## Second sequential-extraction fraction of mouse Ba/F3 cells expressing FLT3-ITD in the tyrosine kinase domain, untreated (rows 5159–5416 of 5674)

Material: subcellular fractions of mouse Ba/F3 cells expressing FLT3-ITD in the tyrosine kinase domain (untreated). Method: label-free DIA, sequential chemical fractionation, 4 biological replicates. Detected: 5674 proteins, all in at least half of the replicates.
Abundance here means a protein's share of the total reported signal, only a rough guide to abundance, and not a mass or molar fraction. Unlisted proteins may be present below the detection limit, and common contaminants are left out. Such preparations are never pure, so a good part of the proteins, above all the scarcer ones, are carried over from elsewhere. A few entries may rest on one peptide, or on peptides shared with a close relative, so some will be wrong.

gene,description,abundance (ppm),seen_in,usual_location
Nme7,Nucleoside diphosphate kinase homolog 7,3.6,4/4,cytoplasm and cytoskeleton
Scarb1,Scavenger receptor class B member 1,3.6,3/4,cell membrane and membrane
Ppp2r5b,Serine/threonine-protein phosphatase 2A 56 kDa regulatory subunit beta isoform,3.6,2/4,cytoplasm
Ndufaf2,NADH dehydrogenase [ubiquinone] 1 alpha subcomplex assembly factor 2,3.6,2/4,mitochondrion
Lhpp,Phospholysine phosphohistidine inorganic pyrophosphate phosphatase,3.6,2/4,cytoplasm and nucleus
Polk,DNA polymerase kappa,3.6,4/4,nucleus
Ceacam1,Cell adhesion molecule CEACAM1,3.6,3/4,cell membrane and lateral cell membrane
Snx33,Sorting nexin-33,3.6,3/4,cytoplasm and cytosol
Nek4,Serine/threonine-protein kinase Nek4,3.6,4/4,cytoplasm and cell projection
Mtx1,Metaxin-1,3.6,3/4,mitochondrion
Kntc1,Kinetochore-associated protein 1,3.5,3/4,cytoplasm and nucleus
Angptl2,Angiopoietin-related protein 2,3.5,2/4,secreted
Ddx52,Probable ATP-dependent RNA helicase DDX52,3.5,2/4,nucleus and nucleolus
Nhlrc3,NHL repeat-containing protein 3,3.5,3/4,
2410002F23Rik,,3.5,4/4,
Rpf1,Ribosome production factor 1,3.5,3/4,nucleus and nucleolus
Ehbp1l1,EH domain-binding protein 1-like protein 1,3.5,4/4,endosome and recycling endosome
Mus81,Structure-specific endonuclease subunit MUS81,3.5,2/4,nucleus and nucleolus
Wdr41,WD repeat-containing protein 41,3.5,4/4,cytoplasm
Mrpl10,Large ribosomal subunit protein uL10m,3.5,3/4,mitochondrion
Eppk1,Epiplakin,3.5,2/4,cytoplasm and cytoskeleton
Ifi47,,3.5,2/4,
Skil,Ski-like protein,3.5,3/4,
Abca2,ATP-binding cassette sub-family A member 2,3.5,3/4,endosome membrane and lysosome
Mapkap1,Target of rapamycin complex 2 subunit MAPKAP1,3.5,4/4,cell membrane and endoplasmic reticulum
Cox6b1,Cytochrome c oxidase subunit 6B1,3.5,2/4,mitochondrion
Brat1,Integrator complex assembly factor BRAT1,3.5,4/4,nucleus and cytoplasm
Hs2st1,Heparan sulfate 2-O-sulfotransferase 1,3.5,2/4,Golgi
Stk35,Serine/threonine-protein kinase 35,3.5,2/4,nucleus and nucleolus
4930432K21Rik,,3.5,2/4,
Fam118b,Protein FAM118B,3.5,4/4,nucleus and cajal body
Znf639,Zinc finger protein 639,3.5,3/4,nucleus
Usp28,Ubiquitin carboxyl-terminal hydrolase 28,3.4,4/4,nucleus and nucleoplasm
Zc2hc1a,Zinc finger C2HC domain-containing protein 1A,3.4,3/4,
Rab9a,Ras-related protein Rab-9A,3.4,2/4,cell membrane and endoplasmic reticulum
Poc5,Centrosomal protein POC5,3.4,4/4,cytoplasm and cytoskeleton
Trim3,Tripartite motif-containing protein 3,3.4,4/4,cytoplasm and early endosome
Kmt5b,Histone-lysine N-methyltransferase KMT5B,3.4,3/4,nucleus and chromosome
Sppl2a,Signal peptide peptidase-like 2A,3.4,2/4,late endosome membrane and lysosome
Mccc1,"Methylcrotonoyl-CoA carboxylase subunit alpha, mitochondrial",3.4,3/4,mitochondrion
Ppcs,Phosphopantothenate--cysteine ligase,3.4,2/4,
1700017B05Rik,,3.4,4/4,
Dis3l,DIS3-like exonuclease 1,3.4,3/4,cytoplasm
Spint2,Kunitz-type protease inhibitor 2,3.4,3/4,cell membrane and cytoplasm
Grm1,Metabotropic glutamate receptor 1,3.4,2/4,cell membrane and postsynaptic cell membrane
Klhdc10,Kelch domain-containing protein 10,3.4,4/4,nucleus and cytoplasm
Arl5a,ADP-ribosylation factor-like protein 5A,3.4,4/4,
Clu,Clusterin,3.4,3/4,secreted and nucleus
Kif1c,Kinesin-like protein KIF1C,3.4,3/4,cytoplasm and cytoskeleton
Lyst,Lysosomal-trafficking regulator,3.4,2/4,cytoplasm
Sidt2,SID1 transmembrane family member 2,3.3,4/4,lysosome and cell membrane
Tpm2,Tropomyosin beta chain,3.3,2/4,cytoplasm and cytoskeleton
Fcho2,F-BAR domain only protein 2,3.3,4/4,membrane and clathrin-coated pit
Kctd20,BTB/POZ domain-containing protein KCTD20,3.3,3/4,cytoplasm
Borcs7,BLOC-1-related complex subunit 7,3.3,3/4,lysosome
Prtn3,Myeloblastin,3.3,3/4,lysosome and secreted
Cep83,Centrosomal protein of 83 kDa,3.3,3/4,cytoplasm and cytoskeleton
Ripor2,Rho family-interacting cell polarization regulator 2,3.3,3/4,cytoplasm and cytoskeleton
Nepro,Nucleolus and neural progenitor protein,3.3,2/4,nucleus and nucleolus
Ankib1,Ankyrin repeat and IBR domain-containing protein 1,3.3,4/4,
Polr3e,DNA-directed RNA polymerase III subunit RPC5,3.2,4/4,nucleus
Atp6v0c,V-type proton ATPase 16 kDa proteolipid subunit c,3.2,4/4,cytoplasmic vesicle and clathrin-coated vesicle membrane
Cdkal1,Threonylcarbamoyladenosine tRNA methylthiotransferase,3.2,2/4,endoplasmic reticulum
Fbxw11,F-box/WD repeat-containing protein 11,3.2,3/4,cytoplasm and nucleus
Lrsam1,E3 ubiquitin-protein ligase LRSAM1,3.2,3/4,cytoplasm
Atp4a,Potassium-transporting ATPase alpha chain 1,3.2,2/4,apical cell membrane
Cenpp,Centromere protein P,3.2,4/4,nucleus and chromosome
Sesn2,Sestrin-2,3.2,2/4,cytoplasm
Ocrl,Inositol polyphosphate 5-phosphatase OCRL,3.2,3/4,cytoplasmic vesicle and phagosome membrane
Rpap2,Putative RNA polymerase II subunit B1 CTD phosphatase Rpap2,3.2,2/4,cytoplasm and nucleus
Shq1,Protein SHQ1 homolog,3.2,3/4,cytoplasm and cytosol
Ttc21b,Tetratricopeptide repeat protein 21B,3.2,4/4,cytoplasm and cytoskeleton
Fgl2,Fibroleukin,3.2,3/4,secreted
Zwilch,Protein zwilch homolog,3.2,4/4,chromosome and centromere
Timm10,Mitochondrial import inner membrane translocase subunit Tim10,3.2,2/4,mitochondrion
Gkn1,Gastrokine-1,3.2,2/4,secreted and cytoplasmic granule
Nqo2,Ribosyldihydronicotinamide dehydrogenase [quinone],3.1,2/4,cytoplasm
Aifm2,Ferroptosis suppressor protein 1,3.1,3/4,lipid droplet and cell membrane
Hps1,BLOC-3 complex member HPS1,3.1,3/4,
Ctu1,Cytoplasmic tRNA 2-thiolation protein 1,3.1,3/4,cytoplasm
Qsox2,Sulfhydryl oxidase 2,3.1,2/4,membrane
Cebpb,CCAAT/enhancer-binding protein beta,3.1,3/4,nucleus and cytoplasm
Cenpi,Centromere protein I,3.1,3/4,nucleus and chromosome
Usb1,U6 snRNA phosphodiesterase 1,3.1,4/4,nucleus
Cep76,Centrosomal protein of 76 kDa,3,3/4,cytoplasm and cytoskeleton
Snx16,Sorting nexin-16,3,3/4,early endosome membrane and late endosome membrane
Angel2,Protein angel homolog 2,3,3/4,
Guf1,"Translation factor Guf1, mitochondrial",3,3/4,mitochondrion
Slc9a6,Sodium/hydrogen exchanger 6,3,4/4,endosome membrane and recycling endosome membrane
Mvk,Mevalonate kinase,3,2/4,cytoplasm and peroxisome
Emc8,ER membrane protein complex subunit 8,3,3/4,endoplasmic reticulum
Fbxl15,F-box/LRR-repeat protein 15,3,2/4,cytoplasm
G2e3,G2/M phase-specific E3 ubiquitin-protein ligase,3,3/4,nucleus and nucleolus
Agap3,"Arf-GAP with GTPase, ANK repeat and PH domain-containing protein 3",3,3/4,cytoplasm
Slc9a8,Sodium/hydrogen exchanger 8,3,3/4,Golgi and endosome
Cdt1,DNA replication factor Cdt1,2.9,4/4,nucleus and chromosome
Fbln1,Fibulin-1,2.9,4/4,secreted and extracellular space
Enpp5,Ectonucleotide pyrophosphatase/phosphodiesterase family member 5,2.9,3/4,secreted and membrane
Wdfy3,WD repeat and FYVE domain-containing protein 3,2.9,4/4,nucleus and cytoplasm
Adat2,tRNA-specific adenosine deaminase 2,2.9,2/4,
Arhgef18,Rho guanine nucleotide exchange factor 18,2.9,4/4,cytoplasm and cytoskeleton
Cda,Cytidine deaminase,2.9,2/4,
Cep162,Centrosomal protein of 162 kDa,2.9,4/4,cytoplasm and cytoskeleton
Six1,Homeobox protein SIX1,2.9,3/4,nucleus and cytoplasm
Srek1ip1,Protein SREK1IP1,2.9,2/4,
Ddhd2,Triacylglycerol hydrolase DDHD2,2.9,2/4,cytoplasm and cytosol
Aasdhppt,L-aminoadipate-semialdehyde dehydrogenase-phosphopantetheinyl transferase,2.8,4/4,cytoplasm and cytosol
Rpap1,RNA polymerase II-associated protein 1,2.8,2/4,nucleus
Sos2,Son of sevenless homolog 2,2.8,3/4,
Tubgcp5,Gamma-tubulin complex component 5,2.8,3/4,cytoplasm and cytoskeleton
Stim2,Stromal interaction molecule 2,2.8,2/4,endoplasmic reticulum
Uros,Uroporphyrinogen-III synthase,2.8,4/4,cytoplasm and cytosol
Ccnd3,G1/S-specific cyclin-D3,2.8,4/4,nucleus and cytoplasm
Atp1a4,Sodium/potassium-transporting ATPase subunit alpha-4,2.8,3/4,cell membrane
Selenoh,Selenoprotein H,2.8,3/4,
Madd,MAP kinase-activating death domain protein,2.8,4/4,cell membrane and cytoplasm
Pbxip1,Pre-B-cell leukemia transcription factor-interacting protein 1,2.8,2/4,cytoplasm and cytoskeleton
Urm1,Ubiquitin-related modifier 1,2.8,2/4,cytoplasm
Cdc6,Cell division control protein 6 homolog,2.8,2/4,nucleus and cytoplasm
Pde4dip,Myomegalin,2.8,4/4,cytoplasm and cytoskeleton
Fbh1,F-box DNA helicase 1,2.8,4/4,nucleus and chromosome
Nrbp1,Nuclear receptor-binding protein,2.8,4/4,cytoplasm and cell cortex
Vps13b,Intermembrane lipid transfer protein VPS13B,2.7,4/4,recycling endosome membrane and cytoplasmic vesicle
D11Wsu47e,,2.7,2/4,
Neu1,Sialidase-1,2.7,2/4,lysosome and cell membrane
P2rx4,P2X purinoceptor 4,2.7,3/4,cell membrane and lysosome
Eme1,Structure-specific endonuclease subunit EME1,2.7,2/4,nucleus and nucleolus
Yif1b,Protein YIF1B,2.7,3/4,endoplasmic reticulum and Golgi
Tmem106b,Transmembrane protein 106B,2.7,3/4,late endosome membrane and lysosome
Edrf1,Erythroid differentiation-related factor 1,2.7,4/4,nucleus
Ano6,Anoctamin-6,2.7,2/4,cell membrane
Snupn,Snurportin-1,2.7,3/4,nucleus and cytoplasm
Ankrd52,Serine/threonine-protein phosphatase 6 regulatory ankyrin repeat subunit C,2.7,2/4,
Adat1,tRNA-specific adenosine deaminase 1,2.7,2/4,
Lgals3,Galectin-3,2.6,4/4,cytoplasm and nucleus
Qtrt2,Queuine tRNA-ribosyltransferase accessory subunit 2,2.6,2/4,cytoplasm and mitochondrion
Akr1b10,,2.6,2/4,
Tfpt,TCF3 fusion partner homolog,2.6,2/4,nucleus
Znf276,Zinc finger protein 276,2.6,3/4,nucleus and chromosome
Tsc22d4,TSC22 domain family protein 4,2.6,2/4,nucleus and cytoplasm
Cacna2d1,Voltage-dependent calcium channel subunit alpha-2/delta-1,2.6,2/4,membrane and cell membrane
Ociad1,OCIA domain-containing protein 1,2.6,2/4,endosome
Ndufa10,"NADH dehydrogenase [ubiquinone] 1 alpha subcomplex subunit 10, mitochondrial",2.6,2/4,mitochondrion
Upp1,Uridine phosphorylase 1,2.6,2/4,
Crbn,Protein cereblon,2.6,2/4,cytoplasm and nucleus
Znhit3,Zinc finger HIT domain-containing protein 3,2.6,2/4,cytoplasm and nucleus
Dhx57,Putative ATP-dependent RNA helicase DHX57,2.6,4/4,
Gbp7,Guanylate-binding protein 7,2.6,2/4,cytoplasmic vesicle membrane
Borcs8,BLOC-1-related complex subunit 8,2.6,3/4,lysosome
Maco1,Macoilin,2.6,2/4,rough endoplasmic reticulum membrane and nucleus
Ankrd10,Ankyrin repeat domain-containing protein 10,2.6,2/4,
Mknk1,MAP kinase-interacting serine/threonine-protein kinase 1,2.6,2/4,
Ftsj1,tRNA (cytidine(32)/guanosine(34)-2'-O)-methyltransferase,2.6,2/4,cytoplasm and nucleus
Klf1,Krueppel-like factor 1,2.6,2/4,nucleus
Coa5,Cytochrome c oxidase assembly factor 5,2.6,2/4,
Gas7,Growth arrest-specific protein 7,2.6,4/4,cytoplasm
Kat6a,Histone acetyltransferase KAT6A,2.6,2/4,nucleus and nucleolus
Far2,Fatty acyl-CoA reductase 2,2.6,2/4,peroxisome
Egfl7,Epidermal growth factor-like protein 7,2.5,3/4,secreted and extracellular space
Crlf2,Cytokine receptor-like factor 2,2.5,3/4,cell membrane and secreted
Rbks,Ribokinase,2.5,2/4,cytoplasm and nucleus
Vwa3a,von Willebrand factor A domain-containing protein 3A,2.5,2/4,
Cdkn2c,Cyclin-dependent kinase 4 inhibitor C,2.5,3/4,
Elp6,Elongator complex protein 6,2.5,2/4,cytoplasm and nucleus
Cntrob,Centrobin,2.5,3/4,cytoplasm and cytoskeleton
Pip5k1a,Phosphatidylinositol 4-phosphate 5-kinase type-1 alpha,2.5,4/4,cell membrane and cytoplasm
Cryl1,Lambda-crystallin homolog,2.5,2/4,cytoplasm
Flywch1,FLYWCH-type zinc finger-containing protein 1,2.5,2/4,nucleus and chromosome
Gtpbp8,GTP-binding protein 8,2.5,3/4,
Dnajc1,DnaJ homolog subfamily C member 1,2.5,2/4,endoplasmic reticulum and nucleus
Sgo1,Shugoshin 1,2.5,2/4,nucleus and chromosome
Slc9a1,Sodium/hydrogen exchanger 1,2.5,4/4,cell membrane and basolateral cell membrane
Mex3d,RNA-binding protein MEX3D,2.5,3/4,cytoplasm and nucleus
Atg12,Ubiquitin-like protein ATG12,2.5,3/4,cytoplasm and preautophagosomal structure membrane
Fyb2,FYN-binding protein 2,2.5,2/4,membrane raft
Arhgap18,Rho GTPase-activating protein 18,2.5,4/4,cytoplasm
Sgk3,Serine/threonine-protein kinase Sgk3,2.5,4/4,cytoplasmic vesicle and early endosome
Fyco1,FYVE and coiled-coil domain-containing protein 1,2.5,4/4,cytoplasmic vesicle and autophagosome
Nckipsd,NCK-interacting protein with SH3 domain,2.5,3/4,nucleus
C2cd3,C2 domain-containing protein 3,2.4,3/4,cytoplasm and cytoskeleton
Dclre1a,DNA cross-link repair 1A protein,2.4,4/4,nucleus
Brwd3,Bromodomain and WD repeat-containing protein 3,2.4,2/4,
Man1b1,"Endoplasmic reticulum mannosyl-oligosaccharide 1,2-alpha-mannosidase",2.4,3/4,endoplasmic reticulum
Prkag1,5'-AMP-activated protein kinase subunit gamma-1,2.4,3/4,
Ercc5,DNA excision repair protein ERCC-5,2.4,4/4,nucleus and chromosome
Ubr3,E3 ubiquitin-protein ligase UBR3,2.4,4/4,membrane
Kif3a,Kinesin-like protein KIF3A,2.4,3/4,cytoplasm and cytoskeleton
Arhgap27,Rho GTPase-activating protein 27,2.4,2/4,cytoplasm and membrane
Dcun1d2,DCN1-like protein 2,2.4,3/4,cytoplasm and nucleus
Stap1,Signal-transducing adaptor protein 1,2.4,3/4,nucleus and cytoplasm
3110009E18Rik,,2.4,4/4,
Evi2a,Protein EVI2A,2.4,3/4,membrane
Clec16a,Protein CLEC16A,2.4,3/4,endosome membrane and lysosome
Otud5,OTU domain-containing protein 5,2.3,3/4,nucleus
N6amt1,,2.3,3/4,
Otx1,Homeobox protein OTX1,2.3,4/4,nucleus
Mblac1,Metallo-beta-lactamase domain-containing protein 1,2.3,4/4,cytoplasm and cytosol
Slc30a7,Zinc transporter 7,2.3,3/4,Golgi and cytoplasmic vesicle
Dnajc24,DnaJ homolog subfamily C member 24,2.3,2/4,cytoplasm and cytoskeleton
Phactr4,Phosphatase and actin regulator 4,2.3,2/4,cytoplasm and cell projection
Cbfa2t2,Protein CBFA2T2,2.3,2/4,nucleus
Tbc1d4,TBC1 domain family member 4,2.3,3/4,cytoplasm
Slc39a10,Zinc transporter ZIP10,2.3,4/4,cell membrane and apical cell membrane
Rtn4ip1,"NAD(P)H oxidoreductase RTN4IP1, mitochondrial",2.3,2/4,mitochondrion
Yrdc,Threonylcarbamoyl-AMP synthase,2.2,2/4,cytoplasm and mitochondrion
Hddc3,"Guanosine-3',5'-bis(diphosphate) 3'-pyrophosphohydrolase MESH1",2.2,3/4,
Etnk1,Ethanolamine kinase 1,2.2,2/4,cytoplasm
Kazn,Kazrin,2.2,3/4,cell junction and nucleus
Ctif,CBP80/20-dependent translation initiation factor,2.2,3/4,cytoplasm and perinuclear region
Malt1,Mucosa-associated lymphoid tissue lymphoma translocation protein 1 homolog,2.2,2/4,cytoplasm and perinuclear region
Stard5,StAR-related lipid transfer protein 5,2.2,3/4,
Mrtfb,Myocardin-related transcription factor B,2.2,2/4,nucleus
Mapk9,Mitogen-activated protein kinase 9,2.2,3/4,cytoplasm and nucleus
Traf7,E3 ubiquitin-protein ligase TRAF7,2.2,3/4,cytoplasmic vesicle and cytoplasm
Dtnb,Dystrobrevin beta,2.2,3/4,cytoplasm and postsynaptic density
Serping1,Plasma protease C1 inhibitor,2.2,2/4,secreted
Ap4b1,AP-4 complex subunit beta-1,2.2,4/4,Golgi
Gnpda1,Glucosamine-6-phosphate deaminase 1,2.2,2/4,cytoplasm
Inpp1,Inositol polyphosphate 1-phosphatase,2.1,4/4,
Qrsl1,"Glutamyl-tRNA(Gln) amidotransferase subunit A, mitochondrial",2.1,2/4,mitochondrion
Arhgap35,Rho GTPase-activating protein 35,2.1,4/4,cytoplasm and cytoskeleton
Hectd3,E3 ubiquitin-protein ligase HECTD3,2.1,2/4,cytoplasm and perinuclear region
Insrr,Insulin receptor-related protein,2.1,2/4,membrane
Mterf3,"Transcription termination factor 3, mitochondrial",2.1,2/4,mitochondrion
Fn3krp,Ketosamine-3-kinase,2.1,3/4,
Tnfaip2,Tumor necrosis factor alpha-induced protein 2,2.1,4/4,
Avl9,Late secretory pathway protein AVL9 homolog,2.1,2/4,recycling endosome and membrane
Dpf1,Zinc finger protein neuro-d4,2.1,2/4,cytoplasm and nucleus
Cdc34,Ubiquitin-conjugating enzyme E2 R1,2.1,3/4,cytoplasm and nucleus
Mt1,Metallothionein-1,2.1,4/4,
Tom1l2,TOM1-like protein 2,2.1,3/4,
Taf1a,TATA box-binding protein-associated factor RNA polymerase I subunit A,2.1,3/4,nucleus and nucleolus
Acot11,Acyl-coenzyme A thioesterase 11,2.1,2/4,mitochondrion and cytoplasm
Gemin7,Gem-associated protein 7,2.1,2/4,nucleus and nucleoplasm
Rnf10,E3 ubiquitin-protein ligase RNF10,2.1,4/4,cytoplasm and nucleus
Pja1,E3 ubiquitin-protein ligase Praja-1,2.1,3/4,
Mbnl2,Muscleblind-like protein 2,2.1,2/4,nucleus and cytoplasm
Foxn2,,2,3/4,
Scaf1,"Splicing factor, arginine/serine-rich 19",2,2/4,nucleus
Lrrc14,Leucine-rich repeat-containing protein 14,2,4/4,cytoplasm
Klrb1f,Killer cell lectin-like receptor subfamily B member 1F,2,3/4,membrane
Myl6b,Myosin light chain 6B,2,4/4,
Siae,Sialate O-acetylesterase,2,2/4,lysosome and cytoplasm
Serinc1,Serine incorporator 1,2,3/4,endoplasmic reticulum
Cd99l2,CD99 antigen-like protein 2,2,2/4,cell membrane and cell junction
Cyhr1,,2,4/4,
Ptcd2,"Pentatricopeptide repeat-containing protein 2, mitochondrial",2,2/4,mitochondrion
Pik3r6,Phosphoinositide 3-kinase regulatory subunit 6,2,3/4,cytoplasm and cell membrane
Mapkapk3,MAP kinase-activated protein kinase 3,2,4/4,nucleus and cytoplasm
Prdm2,,2,2/4,
Dipk2a,Divergent protein kinase domain 2A,2,4/4,Golgi and cytoplasmic vesicle
Sike1,Suppressor of IKBKE 1,1.9,2/4,cytoplasm
Prkab2,5'-AMP-activated protein kinase subunit beta-2,1.9,2/4,
Fbxl20,F-box/LRR-repeat protein 20,1.9,4/4,cytoplasm
Fancg,Fanconi anemia group G protein homolog,1.9,3/4,nucleus
Wdr20,WD repeat-containing protein 20,1.9,4/4,cytoplasm and nucleus
Dzip3,E3 ubiquitin-protein ligase DZIP3,1.9,4/4,cytoplasm
Mars2,"Methionine--tRNA ligase, mitochondrial",1.9,3/4,mitochondrion